== Rattus norvegicus Ig-like domain-containing protein (ENSRNOG00000067551) ==

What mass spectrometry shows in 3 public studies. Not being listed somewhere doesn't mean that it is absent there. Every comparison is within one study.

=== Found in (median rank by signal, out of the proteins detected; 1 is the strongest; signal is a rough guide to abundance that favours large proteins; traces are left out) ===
blood plasma; #160 of 230 (1 study)
heart; #2800 of 4600 (1 study)

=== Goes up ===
lung tissue of rats; 3 h after oleic acid vs before treatment: 9.8× (n=3)
lung tissue of rats; 6 h after oleic acid vs before treatment: 8.6× (n=3)
lung tissue of rats; 24 h after oleic acid vs before treatment: 4.3× (n=3)